## Proteins of medium-sized extracellular vesicles from thrombin-activated platelets of healthy human adults [1-405 of 810]

Platelets were washed free of plasma from the blood of healthy adults, who served as sex- and age-matched controls in a colorectal cancer study. The platelets were activated with thrombin and calcium. Medium-sized extracellular vesicles, also called microparticles and roughly 100–1000 nm across, were then pelleted from the cleared supernatant at 20,000 g. Thrombin is a physiological platelet agonist that triggers shape change, granule release and shedding of membrane vesicles.

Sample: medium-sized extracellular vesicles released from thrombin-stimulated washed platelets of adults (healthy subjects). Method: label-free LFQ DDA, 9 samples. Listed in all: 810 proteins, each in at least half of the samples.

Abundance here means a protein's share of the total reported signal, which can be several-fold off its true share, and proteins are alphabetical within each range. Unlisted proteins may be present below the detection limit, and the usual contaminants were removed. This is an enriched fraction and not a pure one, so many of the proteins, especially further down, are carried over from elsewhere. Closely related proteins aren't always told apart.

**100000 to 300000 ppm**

| Gene | Protein name | Usual location |
| --- | --- | --- |
| ACTG1 | Actin, cytoplasmic 2 | cytoplasm and cytoskeleton |
| TLN1 | Talin-1 | cell projection and ruffle membrane |

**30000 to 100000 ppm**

| Gene | Protein | Usual location |
| --- | --- | --- |
| FLNA | Filamin-A | cytoplasm and cell cortex |
| ITGA2B | Integrin alpha-IIb | membrane |
| PF4 | Platelet factor 4 | secreted |

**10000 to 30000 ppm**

| Symbol | Protein name | Usual location |
| --- | --- | --- |
| ACTN1 | Alpha-actinin-1 | cytoplasm and cytoskeleton |
| FERMT3 | Fermitin family homolog 3 | cell projection and podosome |
| GAPDH | Glyceraldehyde-3-phosphate dehydrogenase | cytoplasm and cytosol |
| ITGB3 | Integrin beta-3 | cell membrane and cell projection |
| PPBP | Platelet basic protein | secreted |
| RAP1B/RAP1BL | Ras-related protein Rap-1b | cell membrane and cytoplasm |
| STOM | Stomatin | cell membrane and cytoplasm |
| THBS1 | Thrombospondin-1 | secreted and cell surface |
| TUBA1B | Tubulin alpha-1B chain | cytoplasm and cytoskeleton |
| TUBB1 | Tubulin beta-1 chain | cytoplasm and cytoskeleton |
| VCL | Vinculin | cell membrane and cell junction |

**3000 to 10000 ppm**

| Gene name | Name | Usual location |
| --- | --- | --- |
| ACTA1/ACTC1/ACTG2/… | Actin, alpha skeletal muscle | cytoplasm and cytoskeleton |
| ACTR3 | Actin-related protein 3 | cytoplasm and cytoskeleton |
| ALDOA | Fructose-bisphosphate aldolase A | cytoplasm and myofibril |
| CAP1 | Adenylyl cyclase-associated protein 1 | cell membrane |
| CD36 | Platelet glycoprotein 4 | cell membrane and membrane raft |
| CD9 | CD9 antigen | cell membrane and membrane |
| CFL1 | Cofilin-1 | nucleus and cytoplasm |
| EHD3 | EH domain-containing protein 3 | recycling endosome membrane and cell membrane |
| ENO1 | Alpha-enolase | cytoplasm and cell membrane |
| F13A1 | Coagulation factor XIII A chain | cytoplasm and secreted |
| GP1BA | Platelet glycoprotein Ib alpha chain | membrane |
| GP1BB | Platelet glycoprotein Ib beta chain | membrane |
| GSN | Gelsolin | cytoplasm and cytoskeleton |
| HSPA8 | Heat shock cognate 71 kDa protein | cytoplasm and melanosome |
| ILK | Scaffold protein ILK | cell junction and focal adhesion |
| ITGA6 | Integrin alpha-6 | cell membrane |
| LIMS1 | LIM and senescent cell antigen-like-containing domain protein 1 | cell junction and focal adhesion |
| MYH9 | Myosin-9 | cytoplasm and cytoskeleton |
| PARVB | Beta-parvin | cell junction and focal adhesion |
| PFN1 | Profilin-1 | cytoplasm and cytoskeleton |
| PKM | Pyruvate kinase PKM | cytoplasm and nucleus |
| PLEK | Pleckstrin |  |
| PPIA | Peptidyl-prolyl cis-trans isomerase A | cytoplasm and secreted |
| RSU1 | Ras suppressor protein 1 |  |
| TAGLN2 | Transgelin-2 |  |
| TMSB4X | Thymosin beta-4 | cytoplasm and cytoskeleton |
| TPM4 | Tropomyosin alpha-4 chain | cytoplasm and cytoskeleton |
| TUBB4B | Tubulin beta-4B chain | cytoplasm and cytoskeleton |
| WDR1 | WD repeat-containing protein 1 | cytoplasm and cytoskeleton |
| YWHAZ | 14-3-3 protein zeta/delta | cytoplasm and melanosome |

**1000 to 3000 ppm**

| Gene | Description | Usual location |
| --- | --- | --- |
| ACTN4 | Alpha-actinin-4 | nucleus and cytoplasm |
| ACTR2 | Actin-related protein 2 | cytoplasm and cytoskeleton |
| ARF1/ARF3 | ADP-ribosylation factor 1 | Golgi and synapse |
| ARHGDIB | Rho GDP-dissociation inhibitor 2 | cytoplasm and cytosol |
| ARPC1B | Actin-related protein 2/3 complex subunit 1B | cytoplasm and cytoskeleton |
| ARPC2 | Actin-related protein 2/3 complex subunit 2 | cytoplasm and cytoskeleton |
| ARPC4 | Actin-related protein 2/3 complex subunit 4 | cytoplasm and cytoskeleton |
| ATP2A3 | Sarcoplasmic/endoplasmic reticulum calcium ATPase 3 | nucleus and endoplasmic reticulum |
| ATP5F1A | ATP synthase F(1) complex subunit alpha, mitochondrial | mitochondrion and cell membrane |
| ATP5F1B | ATP synthase F(1) complex subunit beta, mitochondrial | mitochondrion |
| B2M | Beta-2-microglobulin | secreted and cell surface |
| CALM3/CALM2/CALM1 | Calmodulin-3 | cytoplasm and cytoskeleton |
| CAPN1 | Calpain-1 catalytic subunit | cytoplasm and cell membrane |
| CAPZA1 | F-actin-capping protein subunit alpha-1 | cytoplasm and cytoskeleton |
| CAPZB | F-actin-capping protein subunit beta |  |
| CAVIN2 | Caveolae-associated protein 2 | cytoplasm and cytosol |
| CLIC1 | Chloride intracellular channel protein 1 | nucleus and cytoplasm |
| CORO1C | Coronin-1C | cell membrane and cell projection |
| CYFIP1 | Cytoplasmic FMR1-interacting protein 1 | cytoplasm and perinuclear region |
| DKFZp686J1372 | Epididymis luminal protein 189 |  |
| EHD1 | EH domain-containing protein 1 | recycling endosome membrane and early endosome membrane |
| F5 | Coagulation factor V | secreted |
| GNAI2 | Guanine nucleotide-binding protein G(i) subunit alpha-2 | cytoplasm and cytoskeleton |
| GNB1 | Guanine nucleotide-binding protein G(I)/G(S)/G(T) subunit beta-1 |  |
| GP9 | Platelet glycoprotein IX | membrane |
| GSTO1 | Glutathione S-transferase omega-1 | cytoplasm and cytosol |
| HBA1 | Hemoglobin subunit alpha |  |
| HBB | Hemoglobin subunit beta |  |
| HLA-A | HLA class I histocompatibility antigen, A alpha chain | cell membrane and endoplasmic reticulum |
| HSP90AA1 | Heat shock protein HSP 90-alpha | nucleus and cytoplasm |
| HSP90B1 | Endoplasmin | endoplasmic reticulum and sarcoplasmic reticulum lumen |
| HSPA5 | Endoplasmic reticulum chaperone BiP | endoplasmic reticulum and melanosome |
| IDH2 | Isocitrate dehydrogenase [NADP], mitochondrial | mitochondrion |
| ITGB1 | Integrin beta-1 | cell membrane and cell projection |
| LDHA | L-lactate dehydrogenase A chain | cytoplasm |
| LDHB | L-lactate dehydrogenase B chain | cytoplasm and mitochondrion |
| MMRN1 | Multimerin-1 | secreted |
| MPIG6B | C6orf25 |  |
| MSN | Moesin | cell membrane and cytoplasm |
| MYL6 | Myosin light chain 6 |  |
| PDIA3 | Protein disulfide-isomerase A3 | endoplasmic reticulum and melanosome |
| PDLIM1 | PDZ and LIM domain protein 1 | cytoplasm and cytoskeleton |
| PECAM1 | Platelet endothelial cell adhesion molecule | cell membrane and membrane raft |
| PGK1 | Phosphoglycerate kinase 1 | cytoplasm and cytosol |
| PNP | Purine nucleoside phosphorylase | cytoplasm |
| PRDX6 | Peroxiredoxin-6 | cytoplasm and lysosome |
| PTPRJ | Receptor-type tyrosine-protein phosphatase eta | cell membrane and cell projection |
| RAB10 | Ras-related protein Rab-10 | cytoplasmic vesicle membrane and Golgi |
| RAB11B/RAB11A | Ras-related protein Rab-11B | recycling endosome membrane and cytoplasmic vesicle |
| RAB27B | Ras-related protein Rab-27B | membrane and late endosome |
| RAC1/RAC3 | Ras-related C3 botulinum toxin substrate 1 | cell membrane and melanosome |
| SELP | P-selectin | cell membrane |
| SLC2A3/SLC2A14 | Solute carrier family 2, facilitated glucose transporter member 3 | cell membrane and perikaryon |
| SRC | Proto-oncogene tyrosine-protein kinase Src | cell membrane and mitochondrion |
| STXBP2 | Syntaxin-binding protein 2 |  |
| TPI1 | Triosephosphate isomerase | cytoplasm |
| TUBA4A | Tubulin alpha-4A chain | cytoplasm and cytoskeleton |
| TUBB | Tubulin beta chain | cytoplasm and cytoskeleton |
| VASP | Vasodilator-stimulated phosphoprotein | cytoplasm and cytoskeleton |
| VCP | Transitional endoplasmic reticulum ATPase | cytoplasm and cytosol |
| YWHAE | 14-3-3 protein epsilon | nucleus and cytoplasm |
| ZYX | Zyxin | cytoplasm and cytoskeleton |

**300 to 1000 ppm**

| Gene | Name | Usual location |
| --- | --- | --- |
| ABI1 | Abl interactor 1 | cytoplasm and nucleus |
| ACTBL2 | Beta-actin-like protein 2 | cytoplasm and cytoskeleton |
| ADAM10 | Disintegrin and metalloproteinase domain-containing protein 10 | cell membrane and Golgi |
| ALOX12 | Polyunsaturated fatty acid lipoxygenase ALOX12 | cytoplasm and cytosol |
| ANO6 | Anoctamin-6 | cell membrane |
| APOB | Apolipoprotein B-100 | cytoplasm and secreted |
| ARHGAP18 | Rho GTPase-activating protein 18 | cytoplasm |
| ARHGDIA | Rho GDP-dissociation inhibitor 1 | cytoplasm |
| ARPC3 | Actin-related protein 2/3 complex subunit 3 | cytoplasm and cytoskeleton |
| ARPC5 | Actin-related protein 2/3 complex subunit 5 | cytoplasm and cytoskeleton |
| BIN2 | Bridging integrator 2 | cytoplasm and cell projection |
| CA2 | Carbonic anhydrase 2 | cytoplasm and cell membrane |
| CALD1 | Caldesmon 1 |  |
| CALR | Calreticulin | endoplasmic reticulum and cytoplasm |
| CANX | Calnexin | endoplasmic reticulum and mitochondrion |
| CAPNS1 | Calpain small subunit 1 | cytoplasm and cell membrane |
| CAPZA2 | F-actin-capping protein subunit alpha-2 |  |
| CAT | Catalase | peroxisome |
| CCL5 | C-C motif chemokine 5 | secreted |
| CCT2 | T-complex protein 1 subunit beta | cytoplasm |
| CCT3 | T-complex protein 1 subunit gamma | cytoplasm |
| CCT8 | T-complex protein 1 subunit theta | cytoplasm and cytoskeleton |
| CD226 | CD226 antigen | cell membrane |
| CD47 | Leukocyte surface antigen CD47 | cell membrane |
| CDC42 | Cell division control protein 42 homolog | cell membrane and cytoplasm |
| CLCN3 | H(+)/Cl(-) exchange transporter 3 | early endosome membrane and late endosome membrane |
| CLTC | Clathrin heavy chain 1 | cytoplasmic vesicle membrane and membrane |
| CLU | Clusterin | secreted and cytoplasm |
| CNN2 | Calponin-2 |  |
| CORO1A | Coronin-1A | cytoplasm and cytoskeleton |
| COTL1 | Coactosin-like protein | cytoplasm and cytoskeleton |
| CSRP1 | Cysteine and glycine-rich protein 1 | nucleus |
| CTTN | Src substrate cortactin | cytoplasm and cytoskeleton |
| CYB5R3 | NADH-cytochrome b5 reductase 3 | endoplasmic reticulum and mitochondrion |
| DAAM1 | Disheveled-associated activator of morphogenesis 1 | cytoplasm and cytoskeleton |
| DBNL | Drebrin-like protein | cytoplasm and cytoskeleton |
| DIAPH1 | Protein diaphanous homolog 1 | cell membrane and cell projection |
| F11R | Junctional adhesion molecule A | cell junction and tight junction |
| F2 | Prothrombin | secreted and extracellular space |
| FGA | Fibrinogen alpha chain | secreted |
| FGB | Fibrinogen beta chain | secreted |
| FGG | Fibrinogen gamma chain | secreted |
| FHOD1 | FH1/FH2 domain-containing protein 1 | cytoplasm and cytoskeleton |
| FYB1 | FYN-binding protein 1 | cytoplasm and nucleus |
| G6PD | Glucose-6-phosphate 1-dehydrogenase | cytoplasm and cytosol |
| GANAB | Neutral alpha-glucosidase AB | endoplasmic reticulum and Golgi |
| GDI2 | Rab GDP dissociation inhibitor beta | cytoplasm and membrane |
| GNA13 | Guanine nucleotide-binding protein subunit alpha-13 | cell membrane and melanosome |
| GNAQ | Guanine nucleotide-binding protein G(q) subunit alpha | cell membrane and Golgi |
| GNAZ | Guanine nucleotide-binding protein G(z) subunit alpha | membrane |
| GNB4 | Guanine nucleotide-binding protein subunit beta-4 |  |
| GP5 | Platelet glycoprotein V | membrane |
| GPI | Glucose-6-phosphate isomerase | cytoplasm and secreted |
| GPX1 | Glutathione peroxidase 1 | cytoplasm and mitochondrion |
| GSTP1 | Glutathione S-transferase P | cytoplasm and mitochondrion |
| HK1 | Hexokinase-1 | mitochondrion and cytoplasm |
| HLA-B | HLA class I histocompatibility antigen, B alpha chain | cell membrane and endoplasmic reticulum |
| HPSE | Heparanase | lysosome and secreted |
| HSPA1B/HSPA1A | Heat shock 70 kDa protein 1B | cytoplasm and cytoskeleton |
| HSPB1 | Heat shock protein beta-1 | cytoplasm and nucleus |
| HSPD1 | 60 kDa heat shock protein, mitochondrial | mitochondrion |
| IGHG1 | Immunoglobulin heavy constant gamma 1 | secreted and cell membrane |
| INF2 | Inverted formin-2 | cytoplasm and perinuclear region |
| ITGA2 | Integrin alpha-2 | membrane |
| LGALSL | Galectin-related protein |  |
| LTBP1 | Latent-transforming growth factor beta-binding protein 1 | secreted and extracellular space |
| LYN | Tyrosine-protein kinase Lyn | cell membrane and nucleus |
| MAPRE2 | Microtubule-associated protein RP/EB family member 2 | cytoplasm and cytoskeleton |
| MDH2 | Malate dehydrogenase, mitochondrial | mitochondrion |
| MGLL | Monoglyceride lipase | cytoplasm and cytosol |
| MTPN | Myotrophin | cytoplasm and nucleus |
| MYL12A/MYL12B | Myosin regulatory light chain 12A |  |
| NAP1L1 | Nucleosome assembly protein 1 like 1 |  |
| NAPA | Alpha-soluble NSF attachment protein | cell membrane |
| NCKAP1 | Nck-associated protein 1 | cell membrane and cell projection |
| NME2/NME1 | Nucleoside diphosphate kinase B | cytoplasm and cell projection |
| P4HB | Protein disulfide-isomerase | endoplasmic reticulum and melanosome |
| PARK7 | Parkinson disease protein 7 | cell membrane and cytoplasm |
| PDE5A | cGMP-specific 3',5'-cyclic phosphodiesterase |  |
| PDIA6 | Protein disulfide-isomerase A6 | endoplasmic reticulum and cell membrane |
| PF4V1 | Platelet factor 4 variant | secreted |
| PFKP | ATP-dependent 6-phosphofructokinase, platelet type | cytoplasm |
| PGD | 6-phosphogluconate dehydrogenase, decarboxylating | cytoplasm |
| PIP4K2A | Phosphatidylinositol 5-phosphate 4-kinase type-2 alpha | cell membrane and nucleus |
| PPIB | Peptidyl-prolyl cis-trans isomerase B | virion and endoplasmic reticulum |
| PRDX1 | Peroxiredoxin-1 | cytoplasm and melanosome |
| PRKAR1A | cAMP-dependent protein kinase type I-alpha regulatory subunit | cell membrane |
| PRKCB | Protein kinase C beta type | cytoplasm and nucleus |
| PTGS1 | Prostaglandin G/H synthase 1 | microsome membrane and endoplasmic reticulum |
| RAB14 | Ras-related protein Rab-14 | recycling endosome and early endosome membrane |
| RAB1B | Ras-related protein Rab-1B | cytoplasm and membrane |
| RAB6B | Ras-related protein Rab-6B | Golgi and endoplasmic reticulum |
| RAB7A | Ras-related protein Rab-7a | cytoplasmic vesicle and phagosome membrane |
| RAB8A | Ras-related protein Rab-8A | cell membrane and Golgi |
| RAC2 | Ras-related C3 botulinum toxin substrate 2 | cytoplasm |
| RALB | Ras-related protein Ral-B | cell membrane and midbody |
| RAP2B | Ras-related protein Rap-2b | recycling endosome membrane |
| RASA3 | Ras GTPase-activating protein 3 | cell membrane |
| RASGRP2 | RAS guanyl-releasing protein 2 | cytoplasm and cytosol |
| RHOA | Transforming protein RhoA | cell membrane and cytoplasm |
| ROCK2 | Rho-associated protein kinase 2 | cytoplasm and cell membrane |
| RTN4 | Reticulon-4 | endoplasmic reticulum and cell membrane |
| S100A4 | Protein S100-A4 | secreted and nucleus |
| SEPTIN7 | Septin-7 | cytoplasm and chromosome |
| SERPINB1 | Leukocyte elastase inhibitor | secreted and cytoplasm |
| SH3BGRL3 | SH3 domain-binding glutamic acid-rich-like protein 3 | cytoplasm and cytosol |
| SKAP2 | Src kinase-associated phosphoprotein 2 | cytoplasm |
| SLC25A5 | ADP/ATP translocase 2 | mitochondrion and membrane |
| SLC44A1 | Choline transporter-like protein 1 | cell membrane and mitochondrion |
| SNAP23 | Synaptosomal-associated protein 23 | cell membrane and synapse |
| SOD2 | Superoxide dismutase [Mn], mitochondrial | mitochondrion |
| SPARC | SPARC | secreted and extracellular space |
| STX11 | Syntaxin-11 | membrane and Golgi |
| SYTL4 | Synaptotagmin-like protein 4 | membrane and cell membrane |
| TBXAS1 | Thromboxane-A synthase | endoplasmic reticulum |
| TPM1 | Tropomyosin 1 |  |
| TPM2 | Tropomyosin beta chain | cytoplasm and cytoskeleton |
| TREML1 | Trem-like transcript 1 protein | cell membrane and cytoplasm |
| TUBA8 | Tubulin alpha-8 chain | cytoplasm and cytoskeleton |
| TWF2 | Twinfilin-2 | cytoplasm and cytoskeleton |
| UNC13D | Protein unc-13 homolog D | cytoplasm and membrane |
| VDAC3 | Non-selective voltage-gated ion channel VDAC3 | mitochondrion and membrane |
| YWHAG | 14-3-3 protein gamma | cytoplasm and cytosol |
| YWHAH | 14-3-3 protein eta |  |

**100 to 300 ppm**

| Gene name | Protein | Usual location |
| --- | --- | --- |
| ABRACL | Costars family protein ABRACL |  |
| ACLY | ATP-citrate synthase | cytoplasm and cytosol |
| ACTR1A | Alpha-centractin | cytoplasm and cytoskeleton |
| ADH5 | Alcohol dehydrogenase class-3 | cytoplasm |
| AKR7A2 | Aflatoxin B1 aldehyde reductase member 2 | mitochondrion and Golgi |
| ALAD | Delta-aminolevulinic acid dehydratase | cytoplasm and cytosol |
| ALDOC | Fructose-bisphosphate aldolase C |  |
| ANXA11 | Annexin A11 | cytoplasm and melanosome |
| ANXA5 | Annexin A5 |  |
| ANXA7 | Annexin A7 |  |
| AP2B1 | AP-2 complex subunit beta | cell membrane and membrane |
| APOA1 | Apolipoprotein A-I | secreted |
| APP | Amyloid-beta precursor protein | cell membrane and membrane |
| ARHGAP1 | Rho GTPase-activating protein 1 | cytoplasm |
| ARHGAP45 | Rho GTPase-activating protein 45 | cytoplasm and cell projection |
| ARL6IP5 | PRA1 family protein 3 | endoplasmic reticulum and cell membrane |
| ARRB1 | Beta-arrestin-1 | cytoplasm and nucleus |
| ATP1A1 | Sodium/potassium-transporting ATPase subunit alpha-1 | cell membrane and basolateral cell membrane |
| ATP2A2 | Sarcoplasmic/endoplasmic reticulum calcium ATPase 2 | endoplasmic reticulum and sarcoplasmic reticulum membrane |
| ATP5F1C | ATP synthase F(1) complex subunit gamma, mitochondrial | mitochondrion |
| ATP5PO | ATP synthase peripheral stalk subunit OSCP, mitochondrial | mitochondrion |
| ATP6V1A | V-type proton ATPase catalytic subunit A | cytoplasm and cytosol |
| BCAP31 | B-cell receptor-associated protein 31 | endoplasmic reticulum |
| BRK1 | Protein BRICK1 | cytoplasm and cytoskeleton |
| BSG | Basigin | melanosome and cell membrane |
| BTK | Tyrosine-protein kinase BTK | cytoplasm and cell membrane |
| CAND1 | Cullin-associated NEDD8-dissociated protein 1 | cytoplasm and nucleus |
| CCT4 | T-complex protein 1 subunit delta | cytoplasm and melanosome |
| CCT5 | T-complex protein 1 subunit epsilon | cytoplasm and cytoskeleton |
| CCT6A | T-complex protein 1 subunit zeta | cytoplasm |
| CCT7 | T-complex protein 1 subunit eta | cytoplasm |
| CD151 | CD151 antigen | cell membrane |
| CD84 | SLAM family member 5 | cell membrane |
| CISD2 | CDGSH iron-sulfur domain-containing protein 2 | endoplasmic reticulum and mitochondrion |
| CLEC1B | C-type lectin domain family 1 member B | membrane |
| CLIC4 | Chloride intracellular channel protein 4 | cytoplasm and cytoskeleton |
| CMTM5 | CKLF-like MARVEL transmembrane domain-containing protein 5 | membrane |
| CNDP2 | Cytosolic non-specific dipeptidase | cytoplasm |
| COPA | Coatomer subunit alpha | cytoplasm and Golgi |
| COPB2 | Coatomer subunit beta' | cytoplasm and cytosol |
| CORO1B | Coronin-1B | cytoplasm and cytoskeleton |
| COX4I1 | Cytochrome c oxidase subunit 4 isoform 1, mitochondrial | mitochondrion |
| CRKL | Crk-like protein |  |
| CS | Citrate synthase, mitochondrial | mitochondrion |
| CSK | Tyrosine-protein kinase CSK | cytoplasm and cell membrane |
| DBN1 | Drebrin | cytoplasm and cell projection |
| DCTN2 | Dynactin subunit 2 | cytoplasm and cytoskeleton |
| DMTN | Dematin | cytoplasm and cytosol |
| DNM1L | Dynamin-1-like protein | cytoplasm and cytosol |
| DNM2 | Dynamin-2 | cytoplasm and cytoskeleton |
| DPYSL2 | Dihydropyrimidinase-related protein 2 | cytoplasm and cytosol |
| DSTN | Destrin |  |
| DUSP3 | Dual specificity protein phosphatase 3 | nucleus and cytoplasm |
| DYNLL1 | Dynein light chain 1, cytoplasmic | cytoplasm and cytoskeleton |
| ECE1 | Endothelin-converting enzyme 1 | cell membrane |
| EEF1A1P5/EEF1A1/EEF1A2 | Putative elongation factor 1-alpha-like 3 | cytoplasm |
| EEF1G | Elongation factor 1-gamma |  |
| EIF4A1/EIF4A2 | Eukaryotic initiation factor 4A-I | cytoplasm and perinuclear region |
| EIF5A/EIF5AL1/EIF5A2 | Eukaryotic translation initiation factor 5A-1 | cytoplasm and nucleus |
| ENDOD1 | Endonuclease domain-containing 1 protein | secreted |
| ERBIN | Erbin | cell junction and hemidesmosome |
| ESAM | Endothelial cell-selective adhesion molecule | cell junction and adherens junction |
| FCER1G | High affinity immunoglobulin epsilon receptor subunit gamma | cell membrane |
| FHL1 | Four and a half LIM domains protein 1 | cytoplasm and nucleus |
| FLNB | Filamin-B | cytoplasm and cell cortex |
| GDI1 | Rab GDP dissociation inhibitor alpha | cytoplasm and Golgi |
| GMFG | Glia maturation factor gamma |  |
| GNB2 | Guanine nucleotide-binding protein G(I)/G(S)/G(T) subunit beta-2 | cytoplasm and perinuclear region |
| GNG11 | Guanine nucleotide-binding protein G(I)/G(S)/G(O) subunit gamma-11 | cell membrane |
| GPD2 | Glycerol-3-phosphate dehydrogenase, mitochondrial | mitochondrion |
| GRB2 | Growth factor receptor-bound protein 2 | nucleus and cytoplasm |
| GSR | Glutathione reductase, mitochondrial | mitochondrion and cytoplasm |
| HADH | Hydroxyacyl-coenzyme A dehydrogenase, mitochondrial | mitochondrion |
| HADHA | Trifunctional enzyme subunit alpha, mitochondrial | mitochondrion |
| HSD17B4 | Peroxisomal multifunctional enzyme type 2 | peroxisome |
| HSP90AB1 | Heat shock protein HSP 90-beta | cytoplasm and melanosome |
| HSPA9 | Stress-70 protein, mitochondrial | mitochondrion and nucleus |
| HSPE1 | 10 kDa heat shock protein, mitochondrial | mitochondrion |
| ICAM2 | Intercellular adhesion molecule 2 | membrane and cell projection |
| IQGAP2 | Ras GTPase-activating-like protein IQGAP2 |  |
| KALRN | Kalirin | cytoplasm and cytoskeleton |
| KIF2A | Kinesin-like protein KIF2A | cytoplasm and cytoskeleton |
| KPNB1 | Importin subunit beta-1 | cytoplasm and nucleus |
| KRAS | GTPase KRas | cell membrane and endomembrane system |
| LAMTOR3 | Ragulator complex protein LAMTOR3 | late endosome membrane |
| LCP2 | Lymphocyte cytosolic protein 2 | cytoplasm |
| LRBA | Lipopolysaccharide-responsive and beige-like anchor protein | cell membrane and endoplasmic reticulum |
| LRRC59 | Leucine-rich repeat-containing protein 59 | microsome membrane and endoplasmic reticulum |
| LY6G6F | Lymphocyte antigen 6 complex locus protein G6f | cell membrane |
| MAOB | Amine oxidase [flavin-containing] B | mitochondrion |
| MAPRE1 | Microtubule-associated protein RP/EB family member 1 | cytoplasm and cytoskeleton |
| MDH1 | Malate dehydrogenase, cytoplasmic | cytoplasm and cytosol |
| ME2 | NAD-dependent malic enzyme, mitochondrial | mitochondrion |
| MIF | Macrophage migration inhibitory factor | secreted and cytoplasm |
| MPP1 | 55 kDa erythrocyte membrane protein | cell membrane and cell projection |
| MT-CO2 | Cytochrome c oxidase subunit 2 | mitochondrion |
| MYADM | Myeloid-associated differentiation marker | membrane |
| MYL9 | Myosin regulatory light polypeptide 9 | cytoplasm and cytoskeleton |
| MYLK | Myosin light chain kinase, smooth muscle | cytoplasm and cell projection |
| NCKAP1L | Nck-associated protein 1-like | cell membrane and cytoplasm |
| NEXN | Nexilin | cytoplasm and cytoskeleton |
| NNT | NAD(P) transhydrogenase, mitochondrial | mitochondrion |
| NPEPPS | Puromycin-sensitive aminopeptidase | cytoplasm and cytosol |
| P2RX1 | P2X purinoceptor 1 | cell membrane |
| PCBP1 | Poly(rC)-binding protein 1 | nucleus and cytoplasm |
| PDCD10 | Programmed cell death protein 10 | cytoplasm and Golgi |
| PDCD6IP | Programmed cell death 6-interacting protein | cytoplasm and cytosol |
| PDIA4 | Protein disulfide-isomerase A4 | endoplasmic reticulum and melanosome |
| PDLIM7 | PDZ and LIM domain protein 7 | cytoplasm and cytoskeleton |
| PGAM1 | Phosphoglycerate mutase 1 |  |
| PGM1 | Phosphoglucomutase-1 | cytoplasm |
| PHB1 | Prohibitin 1 | mitochondrion and nucleus |
| PKHD1L1 | Fibrocystin-L | membrane and cell projection |
| PLS3 | Plastin-3 | cytoplasm |
| PPIF | Peptidyl-prolyl cis-trans isomerase F, mitochondrial | mitochondrion |
| PPP1CA | Serine/threonine-protein phosphatase PP1-alpha catalytic subunit | cytoplasm and nucleus |
| PPP2R1A | Serine/threonine-protein phosphatase 2A 65 kDa regulatory subunit A alpha isoform | cytoplasm and nucleus |
| PRDX3 | Thioredoxin-dependent peroxide reductase, mitochondrial | mitochondrion and cytoplasm |
| PRDX5 | Peroxiredoxin-5, mitochondrial | mitochondrion and cytoplasm |
| PRKACB | cAMP-dependent protein kinase catalytic subunit beta | cytoplasm and cell membrane |
| PRKCD | Protein kinase C delta type | cytoplasm and perinuclear region |
| PRKG1 | Protein kinase cGMP-dependent 1 |  |
| PROS1 | Vitamin K-dependent protein S | secreted |
| PTPN6 | Tyrosine-protein phosphatase non-receptor type 6 | cytoplasm and nucleus |
| PTTG1IP | Pituitary tumor-transforming gene 1 protein-interacting protein | membrane and cytoplasm |
| PYGB | Glycogen phosphorylase, brain form |  |
| PYGL | Glycogen phosphorylase, liver form | cytoplasm and cytosol |
| RAB1A | Ras-related protein Rab-1A | Golgi and endoplasmic reticulum |
| RAB5C | Ras-related protein Rab-5C | cell membrane and early endosome membrane |
| RDH11 | Retinol dehydrogenase 11 | endoplasmic reticulum |
| RPN1 | Dolichyl-diphosphooligosaccharide--protein glycosyltransferase subunit 1 | endoplasmic reticulum and melanosome |
| RPN2 | Dolichyl-diphosphooligosaccharide--protein glycosyltransferase subunit 2 | endoplasmic reticulum |
| SACM1L | Phosphatidylinositol-3-phosphatase SAC1 | endoplasmic reticulum and Golgi |
| SAR1A | Small COPII coat GTPase SAR1A | endoplasmic reticulum and Golgi |
| SEPTIN2 | Septin-2 | cytoplasm and cytoskeleton |
| SEPTIN6 | Septin-6 | cytoplasm and cytoskeleton |
| SERPINB6 | Serpin B6 | cytoplasm |
| SH3BGRL | Adapter SH3BGRL | cytoplasm and cytosol |
| SLC25A3 | Solute carrier family 25 member 3 | mitochondrion |
| SLC6A4 | Sodium-dependent serotonin transporter | cell membrane and endomembrane system |
| SNCA | Alpha-synuclein | cytoplasm and membrane |
| SOD1 | Superoxide dismutase [Cu-Zn] | cytoplasm and nucleus |
| SPTB | Spectrin beta chain, erythrocytic | cytoplasm and cytoskeleton |
| SRGN | Serglycin | cytoplasmic granule and cytolytic granule |
| ST13/ST13P4/ST13P5 | Hsc70-interacting protein | cytoplasm |
| STIP1 | Stress-induced-phosphoprotein 1 | cytoplasm and nucleus |
| STK24 | Serine/threonine-protein kinase 24 | cytoplasm and nucleus |
| TALDO1 | Transaldolase | nucleus and cytoplasm |
| TCP1 | T-complex protein 1 subunit alpha | cytoplasm and cytosol |
| TGFB1 | Transforming growth factor beta-1 proprotein | secreted and extracellular space |
| TJP2 | Tight junction protein 2 | cell junction and adherens junction |
| TKT | Transketolase |  |
| TPP1 | Tripeptidyl-peptidase 1 | lysosome and melanosome |
| TSPAN14 | Tetraspanin-14 | cell membrane |
| TSPAN9 | Tetraspanin-9 | membrane |
| TST | Thiosulfate sulfurtransferase | mitochondrion |
| TUBA1A | Tubulin alpha-1A chain | cytoplasm and cytoskeleton |
| TUBB8 | Tubulin beta-8 chain | cytoplasm and cytoskeleton |
| TXN | Thioredoxin | nucleus and cytoplasm |
| TYMP | Thymidine phosphorylase |  |
| UBA1 | Ubiquitin-like modifier-activating enzyme 1 | cytoplasm and mitochondrion |
| UBA7 | Ubiquitin-like modifier-activating enzyme 7 | cytoplasm and nucleus |
| UBASH3B | Ubiquitin-associated and SH3 domain-containing protein B | cytoplasm and nucleus |
| UBC | Polyubiquitin-C | cytoplasm and nucleus |
| UBE2N | Ubiquitin-conjugating enzyme E2 N | nucleus and cytoplasm |
| UGP2 | UTP--glucose-1-phosphate uridylyltransferase | cytoplasm |
| VDAC1 | Non-selective voltage-gated ion channel VDAC1 | mitochondrion and cell membrane |
| VDAC2 | Non-selective voltage-gated ion channel VDAC2 | mitochondrion and membrane |
| VSIR | V-type immunoglobulin domain-containing suppressor of T-cell activation | cell membrane |
| VTN | Vitronectin | secreted and extracellular space |
| VWF | von Willebrand factor | secreted and extracellular space |
| WASF2 | Actin-binding protein WASF2 | cytoplasm and cytoskeleton |
| YWHAB | 14-3-3 protein beta/alpha | cytoplasm and melanosome |

The most abundant proteins are cytoskeletal and adhesion proteins such as cytoplasmic actin, talin-1, filamin-A, kindlin-3 (FERMT3) and vinculin. Alongside them sit platelet-specific markers: integrin alpha-IIb/beta-3, the glycoprotein Ib alpha and beta chains, and the alpha-granule chemokines platelet factor 4 and platelet basic protein. Apolipoprotein A-I is also detected, which points to some carryover of plasma proteins into the vesicle pellet.